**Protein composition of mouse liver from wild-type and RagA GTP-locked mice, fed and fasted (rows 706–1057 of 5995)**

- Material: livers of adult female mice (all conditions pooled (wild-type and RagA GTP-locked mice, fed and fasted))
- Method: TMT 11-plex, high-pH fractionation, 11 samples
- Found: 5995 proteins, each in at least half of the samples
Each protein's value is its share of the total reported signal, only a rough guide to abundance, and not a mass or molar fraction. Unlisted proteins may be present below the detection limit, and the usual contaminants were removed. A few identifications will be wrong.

Sorting and assembly machinery component 50 homolog (Samm50): 0.034%; Peroxisomal trans-2-enoyl-CoA reductase (Pecr): 0.034%; Elongation factor 1-beta (Eef1b): 0.034%; CCR4-NOT transcription complex subunit 1 (Cnot1): 0.034%; Ras-related protein Rab-7a (Rab7a): 0.034%; Dihydropyrimidinase-related protein 2 (Dpysl2): 0.034%; Calumenin (Calu): 0.034%; Phosphatidylinositol-binding clathrin assembly protein (Picalm): 0.034%; Small ribosomal subunit protein eS24 (Rps24): 0.034%; Heat shock 70 kDa protein 4L (Hspa4l): 0.034%; Peptidyl-prolyl cis-trans isomerase FKBP5 (Fkbp5): 0.034%; Mitochondrial carnitine/acylcarnitine carrier protein (Slc25a20): 0.034%; 26S proteasome regulatory subunit 7 (Psmc2): 0.034%; Glutamine--tRNA ligase (Qars1): 0.034%; Small ribosomal subunit protein eS12 (Rps12): 0.034%; Desmoglein-2 (Dsg2): 0.034%; Thioredoxin reductase 2, mitochondrial (Txnrd2): 0.034%; Myosin-14 (Myh14): 0.034%.
E3 ubiquitin-protein ligase HECTD1 (Hectd1): 0.034%; E3 UFM1-protein ligase 1 (Ufl1): 0.033%; Annexin A4 (Anxa4): 0.033%; Protein diaphanous homolog 1 (Diaph1): 0.033%; AP-2 complex subunit mu (Ap2m1): 0.033%; Atlastin-2 (Atl2): 0.033%; Eukaryotic translation initiation factor 5 (Eif5): 0.033%; 17-beta-hydroxysteroid dehydrogenase 13 (Hsd17b13): 0.033%; BAR/IMD domain-containing adapter protein 2 (Baiap2): 0.033%; Aspartate dehydrogenase domain-containing protein (Aspdh): 0.033%; D-glutamate cyclase, mitochondrial (Dglucy): 0.033%; Transcription intermediary factor 1-beta (Trim28): 0.033%; Periplakin (Ppl): 0.033%; Serine-threonine kinase receptor-associated protein (Strap): 0.033%; Proteasome subunit beta type-4 (Psmb4): 0.033%; Large ribosomal subunit protein P2 (Rplp2): 0.033%; Very-long-chain (3R)-3-hydroxyacyl-CoA dehydratase 3 (Hacd3): 0.033%; Signal recognition particle receptor subunit alpha (Srpra): 0.033%.
Cytochrome P450 3A11 (Cyp3a11): 0.033%; GDH/6PGL endoplasmic bifunctional protein (H6pd): 0.033%; Alpha-tocopherol transfer protein (Ttpa): 0.033%; Glycerate kinase (Glyctk): 0.033%; Dynactin subunit 2 (Dctn2): 0.033%; Adipocyte plasma membrane-associated protein (Apmap): 0.033%; Phenylalanine--tRNA ligase alpha subunit (Farsa): 0.033%; Large ribosomal subunit protein uL5 (Rpl11): 0.033%; Phosphomannomutase 2 (Pmm2): 0.033%; Complement component 1 Q subcomponent-binding protein, mitochondrial (C1qbp): 0.033%; Glycine N-acyltransferase (Glyat): 0.033%; Omega-amidase NIT2 (Nit2): 0.032%; Extended synaptotagmin-1 (Esyt1): 0.032%; PAT complex subunit CCDC47 (Ccdc47): 0.032%; GTP-binding nuclear protein Ran (Ran): 0.032%; Gamma-butyrobetaine dioxygenase (Bbox1): 0.032%; Bifunctional UDP-N-acetylglucosamine 2-epimerase/N-acetylmannosamine kinase (Gne): 0.032%; Cysteine--tRNA ligase, cytoplasmic (Cars1): 0.032%.
V-type proton ATPase subunit B, brain isoform (Atp6v1b2): 0.032%; Polyribonucleotide nucleotidyltransferase 1, mitochondrial (Pnpt1): 0.032%; Obg-like ATPase 1 (Ola1): 0.032%; Eukaryotic translation initiation factor 2 subunit 1 (Eif2s1): 0.032%; Methionine--tRNA ligase, cytoplasmic (Mars1): 0.032%; Alanine aminotransferase 2 (Gpt2): 0.032%; Cofilin-1 (Cfl1): 0.032%; NADH dehydrogenase [ubiquinone] 1 alpha subcomplex subunit 12 (Ndufa12): 0.032%; Phospholipase A-2-activating protein (Plaa): 0.032%; Lanosterol 14-alpha demethylase (Cyp51a1): 0.032%; Antiviral innate immune response receptor RIG-I (Rigi): 0.032%; Eukaryotic translation initiation factor 3 subunit C (Eif3c): 0.032%; Rho GDP-dissociation inhibitor 1 (Arhgdia): 0.032%; Eukaryotic translation initiation factor 4 gamma 2 (Eif4g2): 0.032%; Beta-ureidopropionase (Upb1): 0.032%; Vesicle-associated membrane protein-associated protein A (Vapa): 0.032%; NADH dehydrogenase [ubiquinone] flavoprotein 2, mitochondrial (Ndufv2): 0.031%; Elongation factor G, mitochondrial (Gfm1): 0.031%.
Beta-glucuronidase (Gusb): 0.031%; F-actin-capping protein subunit beta (Capzb): 0.031%; APOBEC1 complementation factor (A1cf): 0.031%; Eukaryotic translation initiation factor 2A (Eif2a): 0.031%; Pyridoxal-dependent decarboxylase domain-containing protein 1 (Pdxdc1): 0.031%; COP9 signalosome complex subunit 4 (Cops4): 0.031%; Prostaglandin reductase 2 (Ptgr2): 0.031%; ADP-ribosylation factor-like protein 1 (Arl1): 0.031%; Adapter molecule crk (Crk): 0.031%; ATP-binding cassette sub-family D member 2 (Abcd2): 0.031%; ATP-binding cassette sub-family A member 6 (Abca6): 0.031%; Large ribosomal subunit protein eL31 (Rpl31): 0.031%; Actin-related protein 2 (Actr2): 0.031%; Vacuolar protein sorting-associated protein 26A (Vps26a): 0.031%; Sulfide:quinone oxidoreductase, mitochondrial (Sqor): 0.031%; Non-selective voltage-gated ion channel VDAC2 (Vdac2): 0.031%; Probable ATP-dependent RNA helicase DDX5 (Ddx5): 0.031%; Mitochondrial peptide methionine sulfoxide reductase (Msra): 0.031%.
Vesicle-fusing ATPase (Nsf): 0.031%; Large ribosomal subunit protein uL13 (Rpl13a): 0.031%; Putative helicase MOV-10 (Mov10): 0.031%; Probable ATP-dependent RNA helicase DDX46 (Ddx46): 0.031%; Heterochromatin protein 1-binding protein 3 (Hp1bp3): 0.031%; L-2-hydroxyglutarate dehydrogenase, mitochondrial (L2hgdh): 0.031%; Large ribosomal subunit protein eL21 (Rpl21): 0.031%; Cytochrome b-c1 complex subunit 7 (Uqcrb): 0.031%; Tropomodulin-3 (Tmod3): 0.031%; Thioredoxin-like protein 1 (Txnl1): 0.03%; Dihydrofolate reductase (Dhfr): 0.03%; Integrin beta-1 (Itgb1): 0.03%; Asparagine--tRNA ligase, cytoplasmic (Nars1): 0.03%; Cingulin-like protein 1 (Cgnl1): 0.03%; DNA topoisomerase 1 (Top1): 0.03%; Coronin-1C (Coro1c): 0.03%; Kinectin (Ktn1): 0.03%; von Willebrand factor A domain-containing protein 5A (Vwa5a): 0.03%.
Ras-related protein Rab-14 (Rab14): 0.03%; Exportin-7 (Xpo7): 0.03%; AP-2 complex subunit alpha-1 (Ap2a1): 0.03%; Small ribosomal subunit protein uS4 (Rps9): 0.03%; BAG family molecular chaperone regulator 3 (Bag3): 0.03%; Electrogenic aspartate/glutamate antiporter SLC25A12, mitochondrial (Slc25a12): 0.03%; Ferrochelatase, mitochondrial (Fech): 0.03%; AP-3 complex subunit beta-1 (Ap3b1): 0.03%; DnaJ homolog subfamily A member 1 (Dnaja1): 0.03%; Dehydrogenase/reductase SDR family member 1 (Dhrs1): 0.03%; Glutamine amidotransferase-like class 1 domain-containing protein 3, mitochondrial (Gatd3): 0.03%; Heme-binding protein 1 (Hebp1): 0.03%; Dolichyl-diphosphooligosaccharide--protein glycosyltransferase subunit STT3A (Stt3a): 0.03%; Tyrosine-protein phosphatase non-receptor type 6 (Ptpn6): 0.03%; High mobility group nucleosome-binding domain-containing protein 5 (Hmgn5): 0.03%; Cullin-3 (Cul3): 0.03%; Prenylcysteine oxidase 1 (Pcyox1): 0.03%; Vitamin D-binding protein (Gc): 0.03%.
Ubiquitin-associated protein 2-like (Ubap2l): 0.03%; Acyl-coenzyme A thioesterase 3 (Acot3): 0.03%; Hydroxyacid-oxoacid transhydrogenase, mitochondrial (Adhfe1): 0.03%; Proteasome subunit alpha type-4 (Psma4): 0.03%; Probable D-lactate dehydrogenase, mitochondrial (Ldhd): 0.029%; 2-oxoisovalerate dehydrogenase subunit beta, mitochondrial (Bckdhb): 0.029%; Golgin subfamily A member 4 (Golga4): 0.029%; Threonine synthase-like 2 (Thnsl2): 0.029%; Thyroid hormone receptor-associated protein 3 (Thrap3): 0.029%; Importin-5 (Ipo5): 0.029%; Vesicular integral-membrane protein VIP36 (Lman2): 0.029%; Eukaryotic translation initiation factor 3 subunit H (Eif3h): 0.029%; Ethanolamine-phosphate phospho-lyase (Etnppl): 0.029%; Hydroxyproline dehydrogenase (Prodh2): 0.029%; Pyruvate dehydrogenase E1 component subunit alpha, somatic form, mitochondrial (Pdha1): 0.029%; Collagen alpha-1(VI) chain (Col6a1): 0.029%; Calpain-2 catalytic subunit (Capn2): 0.029%; CD166 antigen (Alcam): 0.029%.
Thiopurine S-methyltransferase (Tpmt): 0.029%; Serrate RNA effector molecule homolog (Srrt): 0.029%; Lysosomal alpha-mannosidase (Man2b1): 0.029%; 4-hydroxy-2-oxoglutarate aldolase, mitochondrial (Hoga1): 0.029%; Thiol S-methyltransferase TMT1B (Tmt1b): 0.029%; Lysosomal alpha-glucosidase (Gaa): 0.029%; Ras GTPase-activating protein-binding protein 1 (G3bp1): 0.029%; COP9 signalosome complex subunit 5 (Cops5): 0.029%; DnaJ homolog subfamily C member 11 (Dnajc11): 0.029%; Complement C5 (C5): 0.029%; Protein PRRC1 (Prrc1): 0.029%; Cytoplasmic FMR1-interacting protein 1 (Cyfip1): 0.029%; Mitochondrial-processing peptidase subunit alpha (Pmpca): 0.029%; Band 4.1-like protein 2 (Epb41l2): 0.029%; Inositol 1,4,5-trisphosphate-gated calcium channel ITPR1 (Itpr1): 0.029%; ATP synthase F(0) complex subunit e, mitochondrial (Atp5me): 0.029%; 3'-5' exoribonuclease HELZ2 (Helz2): 0.029%; Rho guanine nucleotide exchange factor 12 (Arhgef12): 0.029%.
Short/branched chain specific acyl-CoA dehydrogenase, mitochondrial (Acadsb): 0.028%; Peroxisomal targeting signal 1 receptor (Pex5): 0.028%; Ubiquitin thioesterase OTUB1 (Otub1): 0.028%; Mitochondrial import inner membrane translocase subunit TIM44 (Timm44): 0.028%; Cholinesterase (Bche): 0.028%; Mitochondrial dicarboxylate carrier (Slc25a10): 0.028%; ATP-dependent 6-phosphofructokinase, liver type (Pfkl): 0.028%; Proteasome activator complex subunit 2 (Psme2): 0.028%; Guanidinoacetate N-methyltransferase (Gamt): 0.028%; Acetyl-coenzyme A thioesterase (Acot12): 0.028%; Nucleoside diphosphate kinase B (Nme2): 0.028%; Large ribosomal subunit protein uL6 (Rpl9): 0.028%; Cytochrome b5 (Cyb5a): 0.028%; Fatty acid-binding protein, intestinal (Fabp2): 0.028%; Sorbin and SH3 domain-containing protein 1 (Sorbs1): 0.028%; Complement factor B (Cfb): 0.028%; Beta-1-syntrophin (Sntb1): 0.028%; Protein flightless-1 homolog (Flii): 0.028%.
Cytochrome b-c1 complex subunit 8 (Uqcrq): 0.028%; Glutathione S-transferase theta-2 (Gstt2): 0.028%; Protein PALS2 (Pals2): 0.028%; Far upstream element-binding protein 2 (Khsrp): 0.028%; Small ribosomal subunit protein uS19 (Rps15): 0.028%; Sorting nexin-5 (Snx5): 0.028%; Ubiquitin carboxyl-terminal hydrolase 47 (Usp47): 0.028%; Transmembrane emp24 domain-containing protein 2 (Tmed2): 0.028%; ADP-ribosylation factor GTPase-activating protein 2 (Arfgap2): 0.028%; Selenocysteine lyase (Scly): 0.028%; Aminopeptidase B (Rnpep): 0.028%; Sorting nexin-9 (Snx9): 0.027%; Cytochrome c oxidase subunit NDUFA4 (Ndufa4): 0.027%; m7GpppX diphosphatase (Dcps): 0.027%; Cytochrome b5 type B (Cyb5b): 0.027%; Vesicle-associated membrane protein-associated protein B (Vapb): 0.027%; SNW domain-containing protein 1 (Snw1): 0.027%; Ras-related protein Rab-2A (Rab2a): 0.027%.
Serine protease inhibitor A3K (Serpina3k): 0.027%; Rab GDP dissociation inhibitor alpha (Gdi1): 0.027%; C-Jun-amino-terminal kinase-interacting protein 4 (Spag9): 0.027%; Small ribosomal subunit protein eS8 (Rps8): 0.027%; ATP-dependent RNA helicase DHX15 (Dhx15): 0.027%; GrpE protein homolog 1, mitochondrial (Grpel1): 0.027%; Protein HTATIP2 (Htatip2): 0.027%; Cytochrome c oxidase subunit 6C (Cox6c): 0.027%; NADH dehydrogenase [ubiquinone] flavoprotein 1, mitochondrial (Ndufv1): 0.027%; Cadherin-2 (Cdh2): 0.027%; Glycine--tRNA ligase (Gars1): 0.027%; Deoxyribose-phosphate aldolase (Dera): 0.027%; Galactokinase (Galk1): 0.027%; Tropomyosin alpha-4 chain (Tpm4): 0.027%; NADH dehydrogenase [ubiquinone] 1 beta subcomplex subunit 10 (Ndufb10): 0.027%; Pyruvate dehydrogenase protein X component, mitochondrial (Pdhx): 0.027%; Carboxymethylenebutenolidase homolog (Cmbl): 0.027%; Calpain-1 catalytic subunit (Capn1): 0.027%.
Nuclear pore complex protein Nup93 (Nup93): 0.027%; Glucosidase 2 subunit beta (Prkcsh): 0.027%; 26S proteasome non-ATPase regulatory subunit 5 (Psmd5): 0.027%; ATP-binding cassette sub-family C member 3 (Abcc3): 0.027%; Ubiquinone biosynthesis protein COQ9, mitochondrial (Coq9): 0.027%; Phytanoyl-CoA dioxygenase, peroxisomal (Phyh): 0.027%; Apoptosis inhibitor 5 (Api5): 0.027%; Fructose-bisphosphate aldolase A (Aldoa): 0.027%; Electrogenic sodium bicarbonate cotransporter 1 (Slc4a4): 0.027%; Annexin A11 (Anxa11): 0.027%; Amine oxidase [flavin-containing] A (Maoa): 0.027%; Glucose-6-phosphate 1-dehydrogenase X (G6pdx): 0.027%; Proteasome subunit alpha type-6 (Psma6): 0.027%; Double-stranded RNA-binding protein Staufen homolog 1 (Stau1): 0.027%; Aspartyl/asparaginyl beta-hydroxylase (Asph): 0.026%; Enoyl-CoA delta isomerase 2 (Eci2): 0.026%; Galectin-9 (Lgals9): 0.026%; Serine/arginine-rich splicing factor 1 (Srsf1): 0.026%.
General transcription factor II-I (Gtf2i): 0.026%; Enoyl-[acyl-carrier-protein] reductase, mitochondrial (Mecr): 0.026%; N-alpha-acetyltransferase 15, NatA auxiliary subunit (Naa15): 0.026%; Desmin (Des): 0.026%; Alpha-1-antitrypsin 1-2 (Serpina1b): 0.026%; Scaffold protein ILK (Ilk): 0.026%; Heme oxygenase 2 (Hmox2): 0.026%; Uridine 5'-monophosphate synthase (Umps): 0.026%; PDZ and LIM domain protein 5 (Pdlim5): 0.026%; Src substrate cortactin (Cttn): 0.026%; Apoptotic chromatin condensation inducer in the nucleus (Acin1): 0.026%; Pro-cathepsin H (Ctsh): 0.026%; WASH complex subunit 2 (Washc2): 0.026%; Eukaryotic translation initiation factor 3 subunit D (Eif3d): 0.026%; COP9 signalosome complex subunit 2 (Cops2): 0.026%; Hydroxymethylglutaryl-CoA synthase, cytoplasmic (Hmgcs1): 0.026%; Small ribosomal subunit protein uS13 (Rps18): 0.026%; Immunoglobulin heavy constant mu (Ighm): 0.026%.
UMP-CMP kinase (Cmpk1): 0.026%; Coronin-7 (Coro7): 0.026%; Protein PRRC2C (Prrc2c): 0.026%; Myosin phosphatase Rho-interacting protein (Mprip): 0.026%; CAAX prenyl protease 1 homolog (Zmpste24): 0.026%; Annexin A2 (Anxa2): 0.026%; Neurolysin, mitochondrial (Nln): 0.026%; F-actin-capping protein subunit alpha-2 (Capza2): 0.026%; Integrin alpha-1 (Itga1): 0.026%; 26S proteasome regulatory subunit 10B (Psmc6): 0.026%; Alpha-1-antitrypsin 1-4 (Serpina1d): 0.026%; Glycine N-acyltransferase-like protein Keg1 (Keg1): 0.026%; Cytoplasmic dynein 1 light intermediate chain 1 (Dync1li1): 0.026%; Nardilysin (Nrdc): 0.026%; Prostaglandin E synthase 3 (Ptges3): 0.026%; Acyl-coenzyme A synthetase ACSM3, mitochondrial (Acsm3): 0.026%; Vesicle-trafficking protein SEC22b (Sec22b): 0.026%; Ubiquitin carboxyl-terminal hydrolase 24 (Usp24): 0.026%.
Estradiol 17-beta-dehydrogenase 11 (Hsd17b11): 0.026%; STE20-like serine/threonine-protein kinase (Slk): 0.026%; Sedoheptulokinase (Shpk): 0.026%; Platelet glycoprotein 4 (Cd36): 0.026%; Ras-related protein Rab-18 (Rab18): 0.026%; Pyridoxal kinase (Pdxk): 0.026%; Cullin-1 (Cul1): 0.026%; Cytochrome P450 2C70 (Cyp2c70): 0.026%; Peptidyl-prolyl cis-trans isomerase FKBP3 (Fkbp3): 0.025%; CD2-associated protein (Cd2ap): 0.025%; Sarcolemmal membrane-associated protein (Slmap): 0.025%; Alpha-soluble NSF attachment protein (Napa): 0.025%; Cytochrome P450 2D10 (Cyp2d10): 0.025%; Probable ATP-dependent RNA helicase DDX17 (Ddx17): 0.025%; Myosin light chain kinase, smooth muscle (Mylk): 0.025%; Lysosomal acid lipase/cholesteryl ester hydrolase (Lipa): 0.025%; Nucleosome assembly protein 1-like 4 (Nap1l4): 0.025%; 2-oxoadipate dehydrogenase complex component E1 (Dhtkd1): 0.025%.
Cell cycle and apoptosis regulator protein 2 (Ccar2): 0.025%; Estradiol 17-beta-dehydrogenase 2 (Hsd17b2): 0.025%; Selenocysteine-specific elongation factor (Eefsec): 0.025%; Protein kinase C and casein kinase substrate in neurons protein 2 (Pacsin2): 0.025%; Small ribosomal subunit protein uS8 (Rps15a): 0.025%; Peroxisomal ATPase PEX1 (Pex1): 0.025%; ATP-dependent 6-phosphofructokinase, muscle type (Pfkm): 0.025%; Endoplasmic reticulum resident protein 29 (Erp29): 0.025%; Trifunctional purine biosynthetic protein adenosine-3 (Gart): 0.025%; Dual E2 ubiquitin-conjugating enzyme/E3 ubiquitin-protein ligase BIRC6 (Birc6): 0.025%; Large ribosomal subunit protein eL24 (Rpl24): 0.025%; Glutathione S-transferase Mu 6 (Gstm6): 0.025%; 3'(2'),5'-bisphosphate nucleotidase 1 (Bpnt1): 0.025%; Caspase-8 (Casp8): 0.025%; Protein DDI1 homolog 2 (Ddi2): 0.025%; Phosphorylase b kinase regulatory subunit beta (Phkb): 0.025%; 3-mercaptopyruvate sulfurtransferase (Mpst): 0.025%; Unconventional myosin-Ie (Myo1e): 0.025%.
Brefeldin A-inhibited guanine nucleotide-exchange protein 1 (Arfgef1): 0.025%; Flotillin-1 (Flot1): 0.025%; Non-selective voltage-gated ion channel VDAC3 (Vdac3): 0.025%; Calcineurin B homologous protein 1 (Chp1): 0.025%; Cytoskeleton-associated protein 5 (Ckap5): 0.025%; Thimet oligopeptidase (Thop1): 0.025%; Tyrosine-protein kinase BAZ1B (Baz1b): 0.025%; ATP-dependent RNA helicase DDX3X (Ddx3x/D1Pas1): 0.025%; ATP-dependent (S)-NAD(P)H-hydrate dehydratase (Naxd): 0.025%; Kynurenine--oxoglutarate transaminase 1 (Kyat1): 0.025%; Glutathione S-transferase theta-1 (Gstt1): 0.025%; V-type proton ATPase subunit E 1 (Atp6v1e1): 0.025%; Phosphoribosyl pyrophosphate synthase-associated protein 1 (Prpsap1): 0.025%; 14-3-3 protein gamma (Ywhag): 0.025%; Hsp90 co-chaperone Cdc37 (Cdc37): 0.025%; Peroxisomal succinyl-coenzyme A thioesterase (Acot4): 0.025%; Phosphatidylinositol transfer protein alpha isoform (Pitpna): 0.025%; Nuclear pore membrane glycoprotein 210 (Nup210): 0.025%.
Large ribosomal subunit protein uL11 (Rpl12): 0.025%; NSFL1 cofactor p47 (Nsfl1c): 0.025%; Eukaryotic peptide chain release factor subunit 1 (Etf1): 0.025%; Protein Hook homolog 3 (Hook3): 0.025%; Actin-related protein 2/3 complex subunit 4 (Arpc4): 0.024%; Proteasome subunit alpha type-2 (Psma2): 0.024%; Ubiquitin carboxyl-terminal hydrolase 14 (Usp14): 0.024%; Corticosteroid-binding globulin (Serpina6): 0.024%; SEC23-interacting protein (Sec23ip): 0.024%; Platelet-activating factor acetylhydrolase IB subunit beta (Pafah1b1): 0.024%; Alpha-2-antiplasmin (Serpinf2): 0.024%; Glycogen phosphorylase, brain form (Pygb): 0.024%; Serine/threonine-protein kinase TAO3 (Taok3): 0.024%; Aspartyl aminopeptidase (Dnpep): 0.024%; PDZ and LIM domain protein 1 (Pdlim1): 0.024%; Serine/threonine-protein phosphatase 2A 65 kDa regulatory subunit A alpha isoform (Ppp2r1a): 0.024%; Fermitin family homolog 3 (Fermt3): 0.024%; Phospholipase B-like 1 (Plbd1): 0.024%.
Pyridoxal phosphate homeostasis protein (Plpbp): 0.024%; Phosphatidylinositol transfer protein beta isoform (Pitpnb): 0.024%; FYVE and coiled-coil domain-containing protein 1 (Fyco1): 0.024%; Signal peptidase complex subunit 2 (Spcs2): 0.024%; Oxaloacetate tautomerase FAHD1, mitochondrial (Fahd1): 0.024%; EH domain-containing protein 1 (Ehd1): 0.024%; Host cell factor 1 (Hcfc1): 0.024%; Eukaryotic translation initiation factor 5A-1 (Eif5a): 0.024%; Eukaryotic peptide chain release factor GTP-binding subunit ERF3A (Gspt1): 0.024%; Junction plakoglobin (Jup): 0.024%.